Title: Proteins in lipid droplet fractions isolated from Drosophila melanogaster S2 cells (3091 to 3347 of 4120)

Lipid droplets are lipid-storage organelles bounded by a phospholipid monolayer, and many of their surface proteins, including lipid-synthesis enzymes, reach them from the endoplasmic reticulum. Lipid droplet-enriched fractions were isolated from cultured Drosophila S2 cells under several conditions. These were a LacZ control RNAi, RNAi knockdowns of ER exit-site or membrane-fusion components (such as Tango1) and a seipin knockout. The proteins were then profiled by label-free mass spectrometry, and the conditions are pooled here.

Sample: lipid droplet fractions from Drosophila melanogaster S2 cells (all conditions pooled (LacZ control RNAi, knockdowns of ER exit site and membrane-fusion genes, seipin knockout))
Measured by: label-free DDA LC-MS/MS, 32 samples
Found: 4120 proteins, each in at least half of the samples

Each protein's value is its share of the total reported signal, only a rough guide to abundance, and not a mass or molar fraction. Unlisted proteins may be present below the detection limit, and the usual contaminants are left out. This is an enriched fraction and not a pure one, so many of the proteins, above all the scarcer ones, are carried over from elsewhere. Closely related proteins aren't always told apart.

Pgant8, Polypeptide N-acetylgalactosaminyltransferase 8 [7.6 ppm, seen in 23 of 32]
kug, Fat-like cadherin-related tumor suppressor homolog [7.6 ppm, seen in 28 of 32]
Gcn2, non-specific serine/threonine protein kinase [7.5 ppm, seen in 31 of 32]
syndapin, LD44220p [7.5 ppm, seen in 29 of 32]
Dmel\CG5958, MIP26555p1 [7.5 ppm, seen in 31 of 32]
Mat89Ba, Nucleolar protein 6 [7.5 ppm]
CG5191-RA, CG5191, isoform C [7.5 ppm, seen in 30 of 32]
CG9527, Acyl-coenzyme A oxidase [7.5 ppm]
WDR79, Telomerase Cajal body protein 1 homolog [7.5 ppm, seen in 30 of 32]
CG16986-RA, CG16986, isoform A [7.5 ppm]
Pde11, Dual 3',5'-cyclic-AMP and -GMP phosphodiesterase 11 [7.5 ppm]
phr, Photorepair, isoform A [7.5 ppm, seen in 31 of 32]
Dbp73D, Probable ATP-dependent RNA helicase Dbp73D [7.5 ppm]
Cypl, Peptidyl-prolyl cis-trans isomerase [7.5 ppm, seen in 29 of 32]
Dmel\CG15740, Uncharacterized protein [7.5 ppm, seen in 29 of 32]
ATPW, Uncharacterized protein, isoform B [7.4 ppm, seen in 31 of 32]
pira, FI06413p [7.4 ppm, seen in 30 of 32]
Tfb1, General transcription factor IIH subunit 1 [7.4 ppm, seen in 31 of 32]
PlexB, Plexin-B [7.4 ppm, seen in 31 of 32]
Baldspot, Very long chain fatty acid elongase 6 [7.4 ppm]
Scm, Polycomb protein Scm [7.4 ppm, seen in 31 of 32]
Dmel\CG1418, PRA1 family protein [7.4 ppm, seen in 31 of 32]
LSm3, U6 snRNA-associated Sm-like protein LSm3 [7.4 ppm, seen in 24 of 32]
Tim9b, Mitochondrial import inner membrane translocase subunit Tim10B [7.4 ppm]
mus312-RD, CG42307, isoform A [7.4 ppm]
Dmel\CG34150, Complex III assembly factor LYRM7 [7.3 ppm, seen in 30 of 32]
CG17141, Mitochondrial ribosome-associated GTPase 1 [7.3 ppm, seen in 30 of 32]
Dmel\CG10907, Spliceosome-associated protein CWC27 homolog [7.3 ppm, seen in 31 of 32]
omd, Integrator complex subunit 5 [7.3 ppm, seen in 30 of 32]
Dmel\CG1824, Mitochondrial potassium channel ATP-binding subunit [7.3 ppm]
4EHP, 4EHP, isoform A [7.3 ppm, seen in 30 of 32]
CG13795-RB, Transporter [7.3 ppm, seen in 28 of 32]
Top3alpha, DNA topoisomerase 3-alpha [7.3 ppm]
lgs, Protein BCL9 homolog [7.2 ppm]
Hsp22, Heat shock protein 22 [7.2 ppm, seen in 30 of 32]
CG9776, Zinc finger matrin-type protein CG9776 [7.2 ppm, seen in 31 of 32]
wap, CG14614, isoform A [7.2 ppm, seen in 30 of 32]
Ttc19, Tetratricopeptide repeat protein 19 homolog, mitochondrial [7.2 ppm, seen in 31 of 32]
Gem3, RNA helicase [7.2 ppm]
Pex11c, Peroxin 11c, isoform A [7.1 ppm, seen in 31 of 32]
Prosbeta7, Proteasome subunit beta type-4 [7.1 ppm]
Rep, Rab proteins geranylgeranyltransferase component A [7.1 ppm, seen in 30 of 32]
babos, Babos, isoform A [7.1 ppm, seen in 26 of 32]
aus, Argus, isoform A [7.1 ppm, seen in 26 of 32]
Tbp, TATA-box-binding protein [7.1 ppm]
wapl, Protein wings apart-like [7.1 ppm]
Tsf3, Transferrin [7.1 ppm, seen in 29 of 32]
l(2)k09848, LD47540p [7.1 ppm, seen in 30 of 32]
CG3149, Man(5)GlcNAc(2)-PP-dolichol translocation protein RFT1 [7.1 ppm]
Dmel\CG5439, LD35592p [7.1 ppm]
Slu7, Pre-mRNA-splicing factor Slu7 [7 ppm, seen in 18 of 32]
ORMDL, ORM1-like protein [7 ppm]
ptch, 28S rRNA (uridine-N(3))-methyltransferase [7 ppm]
CG7504, CG7504, isoform B [7 ppm]
Dmel\CG15435, AT19250p [7 ppm]
CG2924, CG2924, isoform A [7 ppm, seen in 30 of 32]
mt:CoI, Cytochrome c oxidase subunit 1 [7 ppm, seen in 28 of 32]
CG12170, 3-oxoacyl-[acyl-carrier-protein] synthase [7 ppm, seen in 28 of 32]
Rtc1, Probable RNA 3'-terminal phosphate cyclase-like protein [7 ppm]
ATP7, ATP7, isoform B [7 ppm, seen in 31 of 32]
ast, Protein asteroid [7 ppm, seen in 31 of 32]
TfIIB, Transcription initiation factor IIB [7 ppm, seen in 29 of 32]
EG:8D8.4, EG:8D8.4 protein [7 ppm]
PI4KIIIalpha, Phosphatidylinositol 4-kinase III alpha, isoform C [6.9 ppm, seen in 31 of 32]
dome, Cytokine receptor [6.9 ppm, seen in 31 of 32]
CG4670, Sulfhydryl oxidase [6.9 ppm, seen in 31 of 32]
Bulli, Regulator of MON1-CCZ1 complex [6.9 ppm, seen in 31 of 32]
Arp3, Actin-related protein 3 [6.9 ppm, seen in 31 of 32]
cg5800, ATP-dependent RNA helicase [6.9 ppm, seen in 29 of 32]
EloA, Transcription elongation factor B polypeptide 3 [6.9 ppm, seen in 30 of 32]
CG14253-RE, CG14253, isoform A [6.9 ppm, seen in 27 of 32]
MME1, Mitochondrial magnesium exporter 1 [6.9 ppm, seen in 29 of 32]
Dmel\CG10527, Farnesoic acid O-methyl transferase domain-containing protein [6.9 ppm, seen in 31 of 32]
Ibf1, Insulator binding factor 1, isoform A [6.9 ppm]
CG13384-RB, CG13384, isoform G [6.9 ppm, seen in 31 of 32]
mRpS25, Small ribosomal subunit protein mS25 [6.9 ppm]
Sfxn2, Sideroflexin-2 [6.9 ppm]
Clamp, Transcription factor Clamp [6.9 ppm, seen in 30 of 32]
Arp2, Actin-related protein 2 [6.9 ppm, seen in 27 of 32]
CG10220, RH47216p [6.9 ppm, seen in 31 of 32]
CG17259, CG17259, isoform A [6.9 ppm, seen in 30 of 32]
Triap2, AT19138p [6.8 ppm]
Usp16-45, Ubiquitin carboxyl-terminal hydrolase 16/45 [6.8 ppm]
PNUTS, PNUTS, isoform D [6.8 ppm, seen in 31 of 32]
Inos, Inositol-3-phosphate synthase [6.8 ppm, seen in 29 of 32]
mRpL17, Large ribosomal subunit protein bL17m [6.8 ppm, seen in 31 of 32]
Dmel\CG12818, RH64960p [6.8 ppm, seen in 24 of 32]
Josd, Josephin-like protein [6.8 ppm, seen in 26 of 32]
Wdr20, WD repeat-containing protein 20 homolog [6.8 ppm]
tub, Protein Tube [6.8 ppm, seen in 31 of 32]
mRpL16, Large ribosomal subunit protein uL16m [6.8 ppm]
Pp1alpha-96A, Serine/threonine-protein phosphatase alpha-1 isoform [6.7 ppm, seen in 30 of 32]
Polr1C, DNA-directed RNA polymerases I and III subunit RPAC1 [6.7 ppm, seen in 30 of 32]
Marcal1, SWI/SNF-related matrix-associated actin-dependent regulator of chromatin subfamily A-like protein 1 [6.7 ppm, seen in 29 of 32]
Dmel\CG3589, Peroxisomal leader peptide-processing protease [6.7 ppm, seen in 29 of 32]
TyrRS-m, Tyrosine--tRNA ligase, mitochondrial [6.7 ppm, seen in 27 of 32]
alpha-Man-IIb, Alpha-Man-IIb [6.6 ppm, seen in 30 of 32]
Nrx-1, Neurexin 1 [6.6 ppm]
robo, Roundabout, isoform A [6.6 ppm, seen in 31 of 32]
mtm, phosphatidylinositol-3,5-bisphosphate 3-phosphatase [6.6 ppm, seen in 22 of 32]
Magi, LD27118p [6.6 ppm]
CG4433-RB, CG4433, isoform B [6.6 ppm, seen in 31 of 32]
MED31, Mediator of RNA polymerase II transcription subunit 31 [6.6 ppm, seen in 29 of 32]
Eph, Eph receptor tyrosine kinase, isoform B [6.6 ppm, seen in 31 of 32]
wus, DnaJ homolog subfamily C member 22 [6.6 ppm]
CG7741, CWF19-like protein 1 homolog [6.6 ppm, seen in 31 of 32]
Noa36, Zinc finger protein 330 homolog [6.5 ppm]
mib2, RING-type E3 ubiquitin transferase [6.5 ppm]
Ncoa6, Ncoa6, isoform C [6.5 ppm]
CG9865-RA, CG9865, isoform A [6.5 ppm]
Pex12, Peroxisome assembly protein 12 [6.5 ppm]
Trf, TBP-related factor [6.5 ppm]
Syp, CG17838, isoform C [6.5 ppm, seen in 31 of 32]
FAM21, WASH complex subunit 2 [6.5 ppm, seen in 31 of 32]
PIG-A, phosphatidylinositol N-acetylglucosaminyltransferase [6.5 ppm, seen in 31 of 32]
Cox17, Cytochrome c oxidase copper chaperone [6.5 ppm]
Uvrag, UV radiation resistance-associated gene protein [6.5 ppm, seen in 30 of 32]
crp, Activator protein 4 [6.4 ppm, seen in 29 of 32]
mora, Cysteine and histidine-rich domain-containing protein morgana [6.4 ppm, seen in 27 of 32]
Ttc1, Tetratricopeptide repeat protein 1 [6.4 ppm]
U2af50, Splicing factor U2AF 50 kDa subunit [6.4 ppm, seen in 23 of 32]
Pal1, Peptidyl-alpha-hydroxyglycine alpha-amidating lyase 1 [6.4 ppm, seen in 30 of 32]
mRpS2, Mitochondrial ribosomal protein S2 [6.4 ppm]
Dbp45A, Probable ATP-dependent RNA helicase Dbp45A [6.4 ppm, seen in 31 of 32]
Zmynd8, MYND-type zinc finger-containing chromatin reader Zmynd8 [6.4 ppm, seen in 31 of 32]
LTV1, Protein LTV1 homolog [6.4 ppm]
qm, Quemao, isoform C [6.4 ppm]
Klc, Kinesin light chain [6.4 ppm, seen in 28 of 32]
Dmel\CG10132, GH25853p [6.4 ppm, seen in 26 of 32]
MED20, Mediator of RNA polymerase II transcription subunit 20 [6.4 ppm, seen in 31 of 32]
Pabp2, Polyadenylate-binding protein 2 [6.4 ppm, seen in 31 of 32]
Dmel\CG16903, LD24704p [6.4 ppm, seen in 31 of 32]
CG6769, CG6769, isoform A [6.3 ppm, seen in 31 of 32]
Fur2, Furin-like protease 2 [6.3 ppm, seen in 28 of 32]
Dmel\CG13018, Cytochrome c oxidase assembly factor 5 [6.3 ppm]
Adk3, Adenosine kinase [6.3 ppm, seen in 31 of 32]
jar, Myosin heavy chain 95F [6.3 ppm, seen in 31 of 32]
CG5721, Armadillo repeat-containing protein 6 homolog [6.3 ppm, seen in 30 of 32]
Edem1, Edem1, isoform A [6.3 ppm, seen in 30 of 32]
CG9588, 26S proteasome non-ATPase regulatory subunit 9 [6.3 ppm, seen in 31 of 32]
Dmel\CG4630, GH27944p [6.3 ppm, seen in 31 of 32]
su(Hw), Zinc finger protein su(Hw) [6.3 ppm]
Hgsnat, Heparan-alpha-glucosaminide N-acetyltransferase, isoform A [6.3 ppm, seen in 31 of 32]
S2P, Metallo endopeptidase [6.2 ppm, seen in 22 of 32]
Pka-C1, cAMP-dependent protein kinase catalytic subunit 1 [6.2 ppm, seen in 31 of 32]
Dmel\CG4611, RE45108p [6.2 ppm]
Mic10b, MICOS complex subunit MIC10 [6.2 ppm, seen in 29 of 32]
alpha-Cat, Catenin alpha [6.2 ppm]
dyn-p25, Dynactin-subunit-p25 [6.2 ppm]
fzy, Cell division cycle protein 20 homolog [6.2 ppm, seen in 28 of 32]
Strump, WASH complex subunit homolog 5 [6.2 ppm]
escl, Polycomb protein esc [6.2 ppm, seen in 28 of 32]
gek, Serine/threonine-protein kinase Genghis Khan [6.2 ppm, seen in 30 of 32]
Asap, ArfGAP with SH3 domain, ANK repeat and PH domain-containing protein [6.2 ppm]
Cnep1r2, Nuclear envelope phosphatase-regulatory subunit 1 homolog [6.2 ppm, seen in 25 of 32]
FucTB, Alpha-(1,3)-fucosyltransferase B [6.2 ppm]
Bem46, Bem46 [6.2 ppm, seen in 31 of 32]
GABPI, Palmitoyltransferase [6.2 ppm, seen in 31 of 32]
Surf6, Surfeit locus protein 6 homolog [6.2 ppm, seen in 31 of 32]
CG12012-RA, CG12012, isoform A [6.1 ppm, seen in 31 of 32]
ste14, Isoprenylcysteine carboxylmethyltransferase, isoform A [6.1 ppm, seen in 31 of 32]
Iru, E3 ubiquitin-protein ligase Iruka [6.1 ppm, seen in 31 of 32]
Dmel\CG18789, Nucleoporin NUP42 [6.1 ppm, seen in 31 of 32]
Mettl1, tRNA (guanine-N(7)-)-methyltransferase [6.1 ppm]
IntS12, Integrator complex subunit 12 [6.1 ppm, seen in 29 of 32]
Dmel\CG9752, Queuosine 5'-phosphate N-glycosylase/hydrolase [6.1 ppm, seen in 30 of 32]
CG15411, CG34394, isoform D [6.1 ppm, seen in 31 of 32]
CG9044, CG9044, isoform B [6 ppm]
CG17931, Putative SERF-like protein [6 ppm, seen in 28 of 32]
CG6621, Tetratricopeptide repeat protein 14 homolog [6 ppm, seen in 27 of 32]
Rab3, Ras-related protein Rab-3 [6 ppm, seen in 28 of 32]
TfIIS, Transcription elongation factor S-II [6 ppm, seen in 30 of 32]
Nak, Numb-associated kinase, isoform C [6 ppm, seen in 31 of 32]
Ctps, CTP synthase [6 ppm, seen in 31 of 32]
Pgant3, Polypeptide N-acetylgalactosaminyltransferase 3 [6 ppm, seen in 29 of 32]
l(3)mbt, LD05287p [6 ppm]
Ubpy, Ubiquitin carboxyl-terminal hydrolase [6 ppm]
Unc-76, LD08195p [6 ppm, seen in 29 of 32]
CG4452, CG4452, isoform A [6 ppm]
Dmel\CG15362, Adenosine 5'-monophosphoramidase HINT3 [6 ppm, seen in 25 of 32]
stwl, Stonewall, isoform B [6 ppm, seen in 31 of 32]
Dmel\CG10376, SD03870p [5.9 ppm, seen in 31 of 32]
Uqcc1, Ubiquinol-cytochrome c reductase complex assembly factor 1 [5.9 ppm]
CG4822-RB, CG4822, isoform A [5.9 ppm, seen in 29 of 32]
wash, WASH complex subunit 1 [5.9 ppm, seen in 29 of 32]
CG30015-RB, CG30015, isoform A [5.9 ppm, seen in 31 of 32]
Noc3, Nucleolar complex protein 3 [5.9 ppm, seen in 30 of 32]
38D.27, Transmembrane protein 230 [5.9 ppm]
mRpS10, Small ribosomal subunit protein uS10m [5.9 ppm, seen in 29 of 32]
cert, Ceramide transfer protein [5.9 ppm]
CG32000, CG32000, isoform I [5.9 ppm, seen in 29 of 32]
CG3632, CG3632, isoform F [5.9 ppm, seen in 27 of 32]
CG8372-RB, CG8372, isoform B [5.9 ppm, seen in 30 of 32]
ocm, Over compensating males, isoform A [5.9 ppm, seen in 28 of 32]
Dmel\CG9799, LD47749p [5.9 ppm, seen in 30 of 32]
PGAP3, Post-GPI attachment to proteins factor 3 [5.8 ppm, seen in 31 of 32]
ppl, Glycine cleavage system H protein, mitochondrial [5.8 ppm, seen in 31 of 32]
CCG31673, Glyoxylate reductase/hydroxypyruvate reductase [5.8 ppm, seen in 31 of 32]
Dph5 [5.8 ppm, seen in 30 of 32]
RpL34a, Large ribosomal subunit protein eL34 [5.8 ppm, seen in 30 of 32]
Hmgcl, hydroxymethylglutaryl-CoA lyase [5.8 ppm, seen in 30 of 32]
CG7705-RA, CG7705, isoform A [5.8 ppm]
tea, Protein telomere ends associated [5.7 ppm, seen in 29 of 32]
pyd, Polychaetoid, isoform J [5.7 ppm, seen in 29 of 32]
mRRF1, Ribosome-recycling factor, mitochondrial [5.7 ppm, seen in 29 of 32]
c12.1, Protein CWC15 homolog [5.7 ppm, seen in 31 of 32]
Cp110, Cp110, isoform B [5.7 ppm, seen in 27 of 32]
RnrS, Ribonucleoside-diphosphate reductase subunit M2 [5.7 ppm, seen in 29 of 32]
4E-T, Eukaryotic translation initiation factor 4E transporter [5.7 ppm, seen in 28 of 32]
sicily, NADH dehydrogenase (ubiquinone) complex I, assembly factor 6 homolog [5.7 ppm]
CycT, Cyclin-T [5.7 ppm]
Tom5, RH17559p [5.7 ppm, seen in 28 of 32]
Nrx-IV, Neurexin-4 [5.6 ppm, seen in 29 of 32]
Axn, Axin [5.6 ppm, seen in 30 of 32]
SelG, Glycine-rich selenoprotein [5.6 ppm, seen in 27 of 32]
Dmel\CG13097, U3 small nucleolar ribonucleoprotein protein MPP10 [5.6 ppm, seen in 29 of 32]
Arl5, ADP-ribosylation factor-like 5 [5.6 ppm, seen in 31 of 32]
Pi3K21B, Pi3K21B, isoform B [5.6 ppm, seen in 26 of 32]
Seipin, Seipin [5.6 ppm, seen in 25 of 32]
Dmel\CG9344, U6 snRNA-associated Sm-like protein LSm6 [5.6 ppm]
mfas, Midline fasciclin, isoform H [5.6 ppm, seen in 25 of 32]
CG33331, Phosphatidate cytidylyltransferase, mitochondrial [5.6 ppm, seen in 31 of 32]
CT19169, GH09241p [5.6 ppm, seen in 30 of 32]
Sas10, Something about silencing protein 10 [5.6 ppm, seen in 30 of 32]
CG17018-RC, CG17018, isoform A [5.5 ppm, seen in 18 of 32]
pirk, Poor Imd response upon knock-in [5.5 ppm, seen in 28 of 32]
CG6263, CG31729, isoform B [5.5 ppm, seen in 29 of 32]
Prat, Amidophosphoribosyltransferase [5.5 ppm, seen in 30 of 32]
CG9153-RB, CG9153, isoform A [5.5 ppm, seen in 30 of 32]
retm, Protein real-time [5.5 ppm]
Taf1, Transcription initiation factor TFIID subunit 1 [5.5 ppm]
Dmel\CG11858, Peptidyl-prolyl cis-trans isomerase [5.5 ppm, seen in 25 of 32]
Syx6, RE35194p [5.5 ppm]
l(2)37Cb, RNA helicase [5.5 ppm]
robo2, FI23903p1 [5.5 ppm, seen in 31 of 32]
kz, Probable ATP-dependent RNA helicase kurz [5.5 ppm, seen in 28 of 32]
Klp98A, Kinesin-like protein Klp98A [5.5 ppm, seen in 31 of 32]
CG6000, CG6000, isoform A [5.5 ppm, seen in 29 of 32]
PCID2, PCI domain-containing protein 2 homolog [5.5 ppm, seen in 30 of 32]
hdly, CG5630, isoform A [5.5 ppm, seen in 25 of 32]
Roc2, RING-box protein 2 [5.5 ppm]
Mpp6, M phase phosphoprotein 6 [5.4 ppm]
CG7632, CG7632, isoform B [5.4 ppm]
sut1, LD44652p [5.4 ppm, seen in 27 of 32]
mRpL1, Large ribosomal subunit protein uL1m [5.4 ppm]
Dyb, Dystrobrevin [5.4 ppm]
Nepl12, GH26575p [5.4 ppm, seen in 31 of 32]
CG12211, LD31543p [5.4 ppm, seen in 23 of 32]
Dmel\CG11679, GM02445p [5.4 ppm, seen in 29 of 32]
Cdk2, Cyclin-dependent kinase 2 [5.4 ppm, seen in 31 of 32]
IntS8, Integrator complex subunit 8 [5.4 ppm, seen in 30 of 32]
CG31961, CG31961, isoform A [5.3 ppm, seen in 29 of 32]
Ndc80, Kinetochore protein NDC80 [5.3 ppm]
PAN2, PAN2-PAN3 deadenylation complex catalytic subunit PAN2 [5.3 ppm, seen in 31 of 32]
Dmel\CG12241, Small G protein signaling modulator 3 [5.3 ppm, seen in 30 of 32]
mrj, DnaJ-related co-chaperone MRJ [5.3 ppm, seen in 30 of 32]
ida, Imaginal discs arrested [5.3 ppm, seen in 30 of 32]